## Monothiol glutaredoxin-4 (grx4) in Schizosaccharomyces pombe

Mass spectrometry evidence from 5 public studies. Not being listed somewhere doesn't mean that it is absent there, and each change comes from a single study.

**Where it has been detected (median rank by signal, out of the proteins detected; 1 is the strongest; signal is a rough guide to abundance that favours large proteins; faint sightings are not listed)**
cultured cells | no. 750 of 2400 (3 studies, 430 to 780)

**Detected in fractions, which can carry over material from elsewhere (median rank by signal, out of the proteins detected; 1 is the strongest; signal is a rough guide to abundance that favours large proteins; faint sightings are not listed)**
cultured cells, culture medium | no. 350 of 2800 (1 study)

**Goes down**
phosphate-free medium for 8 h vs before starvation — Schizosaccharomyces pombe whole-cell lysates — 1.6×
phosphate-free medium for 12 h vs before starvation — Schizosaccharomyces pombe whole-cell lysates — 1.9×
phosphate-free medium for 24 h vs before starvation — Schizosaccharomyces pombe whole-cell lysates — 2.5×